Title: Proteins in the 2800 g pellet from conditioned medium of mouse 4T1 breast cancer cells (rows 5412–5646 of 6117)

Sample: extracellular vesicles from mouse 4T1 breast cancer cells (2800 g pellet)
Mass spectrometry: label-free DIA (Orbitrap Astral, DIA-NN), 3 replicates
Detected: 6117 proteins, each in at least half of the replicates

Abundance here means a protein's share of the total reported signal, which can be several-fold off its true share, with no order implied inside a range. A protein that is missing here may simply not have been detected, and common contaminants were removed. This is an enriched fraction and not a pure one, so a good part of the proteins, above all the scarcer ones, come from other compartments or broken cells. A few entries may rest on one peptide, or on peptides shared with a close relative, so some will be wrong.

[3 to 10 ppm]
gene	protein name
Abcb4	Phosphatidylcholine translocator ABCB4
Abcd1	ATP-binding cassette sub-family D member 1
Acsl6	Long-chain-fatty-acid--CoA ligase 6
Acss2	Acetyl-coenzyme A synthetase, cytoplasmic
Afg1l	AFG1-like ATPase
Ahsa2	Activator of 90 kDa heat shock protein ATPase homolog 2
Akt1s1	Proline-rich AKT1 substrate 1
Aldh8a1	2-aminomuconic semialdehyde dehydrogenase
Anapc13	Anaphase-promoting complex subunit 13
Arfgap2	ADP-ribosylation factor GTPase-activating protein 2
Atg2b	Autophagy-related protein 2 homolog B
Atr	Serine/threonine-protein kinase ATR
Bcas2	Pre-mRNA-splicing factor SPF27
Btd	Biotinidase
Cdc34	Ubiquitin-conjugating enzyme E2 R1
Clcn2	Chloride channel protein 2
Crlf2	Cytokine receptor-like factor 2
Csgalnact1	Chondroitin sulfate N-acetylgalactosaminyltransferase 1
Ctnnal1	Alpha-catulin
Dennd6a	Protein DENND6A
Dnajb2	DnaJ homolog subfamily B member 2
Dusp12	Dual specificity protein phosphatase 12
Edc3	Enhancer of mRNA-decapping protein 3
Eed	Polycomb protein EED
Eeig2	EEIG family member 2
Faim	Fas apoptotic inhibitory molecule 1
Fbxo11	F-box only protein 11
Fbxo28	F-box only protein 28
Gpkow	G-patch domain and KOW motifs-containing protein
Haus1	HAUS augmin-like complex subunit 1
Hax1	HCLS1-associated protein X-1
Hgh1	Protein HGH1 homolog
Hmbs	Porphobilinogen deaminase
Hmgcr	3-hydroxy-3-methylglutaryl-coenzyme A reductase
Hpdl	4-hydroxyphenylpyruvate dioxygenase-like protein
Hps4	BLOC-3 complex member HPS4
Hspbap1	HSPB1-associated protein 1
Ica1	Islet cell autoantigen 1
Ift25	Intraflagellar transport protein 25 homolog
Ikbke	Inhibitor of nuclear factor kappa-B kinase subunit epsilon
Jmjd8	JmjC domain-containing protein 8
Kdm2b	Lysine-specific demethylase 2B
Klc4	Kinesin light chain 4
Kptn	KICSTOR complex protein kaptin
Krit1	Krev interaction trapped protein 1
Ldlrap1	Low density lipoprotein receptor adapter protein 1
Lrrc58	Leucine-rich repeat-containing protein 58
Lurap1l	Leucine rich adaptor protein 1-like
Lzts2	Leucine zipper putative tumor suppressor 2
Med4	Mediator of RNA polymerase II transcription subunit 4
Med8	Mediator of RNA polymerase II transcription subunit 8
Mgme1	Mitochondrial genome maintenance exonuclease 1
Mki67	Proliferation marker protein Ki-67
Mrpl33	Large ribosomal subunit protein bL33m
Mto1	5-taurinomethyluridine-[tRNA] synthase subunit MTO1, mitochondrial
Myh4	Myosin-4
Naa16	N-alpha-acetyltransferase 16, NatA auxiliary subunit
Naf1	H/ACA ribonucleoprotein complex non-core subunit NAF1
Nbn	Nibrin
Ncor1	Nuclear receptor corepressor 1
Nectin4	Nectin-4
Ngef	Ephexin-1
Nid1	Nidogen-1
Ntmt1	N-terminal Xaa-Pro-Lys N-methyltransferase 1
Nubp1	Cytosolic Fe-S cluster assembly factor NUBP1
Ogfod1	Prolyl 3-hydroxylase OGFOD1
Ovca2	Esterase OVCA2
Padi3	Protein-arginine deiminase type-3
Pan3	PAN2-PAN3 deadenylation complex subunit Pan3
Pank2	Pantothenate kinase 2, mitochondrial
Parp10	Protein mono-ADP-ribosyltransferase PARP10
Pik3cb	Phosphatidylinositol 4,5-bisphosphate 3-kinase catalytic subunit beta isoform
Pkp1	Plakophilin-1
Plekha2	Pleckstrin homology domain-containing family A member 2
Pmm1	Phosphomannomutase 1
Ppp4r3b	Serine/threonine-protein phosphatase 4 regulatory subunit 3B
Prpf38a	Pre-mRNA-splicing factor 38A
Prxl2b	Prostamide/prostaglandin F synthase
Psmf1	Proteasome inhibitor PI31 subunit
Ptpn14	Tyrosine-protein phosphatase non-receptor type 14
Q0VG49	Uncharacterized protein C15orf61 homolog
Rab40b	Ras-related protein Rab-40B
Rap2a	Ras-related protein Rap-2a
Rbms2	RNA-binding motif, single-stranded-interacting protein 2
Rif1	Telomere-associated protein RIF1
Rnaseh2b	Ribonuclease H2 subunit B
Rnd3	Rho-related GTP-binding protein RhoE
Rnf31	E3 ubiquitin-protein ligase RNF31
Samd9l	Sterile alpha motif domain-containing protein 9-like
Slc45a4	Solute carrier family 45 member 4
Smarcd3	SWI/SNF-related matrix-associated actin-dependent regulator of chromatin subfamily D member 3
Smndc1	Survival of motor neuron-related-splicing factor 30
Spats2	Spermatogenesis-associated serine-rich protein 2
Spns2	Sphingosine-1-phosphate transporter SPNS2
Ss18	Protein SSXT
Stard7	StAR-related lipid transfer protein 7, mitochondrial
Stk11	Serine/threonine-protein kinase STK11
Stk4	Serine/threonine-protein kinase 4
Stx11	Syntaxin-11
Synrg	Synergin gamma
Tbc1d10a	TBC1 domain family member 10A
Tmem175	Endosomal/lysosomal proton channel TMEM175
Tp53bp1	TP53-binding protein 1
Traf7	E3 ubiquitin-protein ligase TRAF7
Trmt1l	tRNA (guanine(27)-N(2))-dimethyltransferase
Trpc4ap	Short transient receptor potential channel 4-associated protein
Ttc7b	Tetratricopeptide repeat protein 7B
Ulk3	Serine/threonine-protein kinase ULK3
Usp30	Ubiquitin carboxyl-terminal hydrolase 30
Utp23	rRNA-processing protein UTP23 homolog
Vps41	Vacuolar protein sorting-associated protein 41 homolog
Wdr81	WD repeat-containing protein 81
Zdhhc1	Palmitoyltransferase ZDHHC1
Znf622	Cytoplasmic 60S subunit biogenesis factor ZNF622
Znf638	Zinc finger protein 638

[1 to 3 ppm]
symbol	name
Ackr3	Atypical chemokine receptor 3
Adgra3	Adhesion G protein-coupled receptor A3
Adnp	Activity-dependent neuroprotector homeobox protein
Akap1	A-kinase anchor protein 1, mitochondrial
Aldh4a1	Delta-1-pyrroline-5-carboxylate dehydrogenase, mitochondrial
Ankrd40	Ankyrin repeat domain-containing protein 40
Appl2	DCC-interacting protein 13-beta
Ascc3	Activating signal cointegrator 1 complex subunit 3
Atg4b	Cysteine protease ATG4B
Atp2b4	Plasma membrane calcium-transporting ATPase 4
Camkk2	Calcium/calmodulin-dependent protein kinase kinase 2
Cdc123	Translation initiation factor eIF2 assembly protein
Cep97	Centrosomal protein of 97 kDa
Cfb	Complement factor B
Chd2	Chromodomain-helicase-DNA-binding protein 2
Chek1	Serine/threonine-protein kinase Chk1
Chpf	Chondroitin sulfate synthase 2
Clcn7	H(+)/Cl(-) exchange transporter 7
Col2a1	Collagen alpha-1(II) chain
Cox10	Protoheme IX farnesyltransferase, mitochondrial
Ctu1	Cytoplasmic tRNA 2-thiolation protein 1
Ddx28	Probable ATP-dependent RNA helicase DDX28
Dennd11	DENN domain-containing protein 11
Dennd4b	DENN domain-containing protein 4B
Dgkz	Diacylglycerol kinase zeta
Dock4	Dedicator of cytokinesis protein 4
Dpp8	Dipeptidyl peptidase 8
Fam174a	Membrane protein FAM174A
Fam83h	Protein FAM83H
Fgd3	FYVE, RhoGEF and PH domain-containing protein 3
Fosl2	Fos-related antigen 2
Fzr1	Fizzy-related protein homolog
Gemin6	Gem-associated protein 6
Ggt1	Glutathione hydrolase 1 proenzyme
Gins2	DNA replication complex GINS protein PSF2
Glrx2	Glutaredoxin-2, mitochondrial
Gtf3c4	General transcription factor 3C polypeptide 4
Guk1	Guanylate kinase
H2bc26	Histone H2B type 3-B
Haus8	HAUS augmin-like complex subunit 8
Hspb1	Heat shock protein beta-1
Ifi211	Interferon-activable protein 211
Ift74	Intraflagellar transport protein 74 homolog
Ikbkg	NF-kappa-B essential modulator
Ilkap	Integrin-linked kinase-associated serine/threonine phosphatase 2C
Inpp5b	Type II inositol 1,4,5-trisphosphate 5-phosphatase
Ints4	Integrator complex subunit 4
Ints8	Integrator complex subunit 8
Iqcb1	IQ calmodulin-binding motif-containing protein 1
Irak1	Interleukin-1 receptor-associated kinase 1
Ireb2	Iron-responsive element-binding protein 2
Khnyn	Protein KHNYN
Kif15	Kinesin-like protein KIF15
Klhl20	Kelch-like protein 20
Kyat3	Kynurenine--oxoglutarate transaminase 3
Lamtor5	Ragulator complex protein LAMTOR5
Limk2	LIM domain kinase 2
Lrrc26	Leucine-rich repeat-containing protein 26
Mapkap1	Target of rapamycin complex 2 subunit MAPKAP1
Mau2	MAU2 chromatid cohesion factor homolog
Mcl1	Induced myeloid leukemia cell differentiation protein Mcl-1 homolog
Mib1	E3 ubiquitin-protein ligase MIB1
mt-Nd2	NADH-ubiquinone oxidoreductase chain 2
Ncbp3	Nuclear cap-binding protein subunit 3
Nelfa	Negative elongation factor A
Nkap	NF-kappa-B-activating protein
Nop14	Nucleolar protein 14
Nup50	Nuclear pore complex protein Nup50
Oard1	ADP-ribose glycohydrolase OARD1
Ociad2	OCIA domain-containing protein 2
Parl	Presenilin-associated rhomboid-like protein, mitochondrial
Parp12	Protein mono-ADP-ribosyltransferase PARP12
Parp3	Protein mono-ADP-ribosyltransferase PARP3
Patl1	Protein PAT1 homolog 1
Pdk2	[Pyruvate dehydrogenase (acetyl-transferring)] kinase isozyme 2, mitochondrial
Pdp2	[Pyruvate dehydrogenase [acetyl-transferring]]-phosphatase 2, mitochondrial
Pea15	Astrocytic phosphoprotein PEA-15
Pi4kb	Phosphatidylinositol 4-kinase beta
Pik3ip1	Phosphoinositide-3-kinase-interacting protein 1
Pip4k2a	Phosphatidylinositol 5-phosphate 4-kinase type-2 alpha
Polr1a	DNA-directed RNA polymerase I subunit RPA1
Polr3f	DNA-directed RNA polymerase III subunit RPC6
Ppan	Suppressor of SWI4 1 homolog
Ppp1r8	Nuclear inhibitor of protein phosphatase 1
Ptcd1	Pentatricopeptide repeat-containing protein 1, mitochondrial
Ptpn13	Tyrosine-protein phosphatase non-receptor type 13
Pym1	Partner of Y14 and mago
Q9D9H8	Mitochondrial protein C2orf69 homolog
Rabep2	Rab GTPase-binding effector protein 2
Ramac	RNA guanine-N7 methyltransferase activating subunit
Rbm34	RNA-binding protein 34
Rgs3	Regulator of G-protein signaling 3
Rhou	Rho-related GTP-binding protein RhoU
Sdhaf4	Succinate dehydrogenase assembly factor 4, mitochondrial
Sec22a	Vesicle-trafficking protein SEC22a
Serpina6	Corticosteroid-binding globulin
Sh3bp5l	SH3 domain-binding protein 5-like
Slc11a1	Natural resistance-associated macrophage protein 1
Slc19a2	Thiamine transporter 1
Slc35g1	Solute carrier family 35 member G1
Smg7	Nonsense-mediated mRNA decay factor SMG7
Spag1	Sperm-associated antigen 1
Srsf4	Serine/arginine-rich splicing factor 4
Tcea3	Transcription elongation factor A protein 3
Tcp11l2	T-complex protein 11-like protein 2
Tdrd7	Tudor domain-containing protein 7
Tgfbr3	Transforming growth factor beta receptor type 3
Thbs4	Thrombospondin-4
Tktl1	Transketolase-like protein 1
Tmem268	Transmembrane protein 268
Tnk2	Activated CDC42 kinase 1
Ttc5	Tetratricopeptide repeat protein 5
Tti1	TELO2-interacting protein 1 homolog
Ttpal	Alpha-tocopherol transfer protein-like
Vasn	Vasorin
Vipas39	Spermatogenesis-defective protein 39 homolog
Vwa2	von Willebrand factor A domain-containing protein 2
Wdr47	WD repeat-containing protein 47
Xaf1	XIAP-associated factor 1
Zer1	Protein zer-1 homolog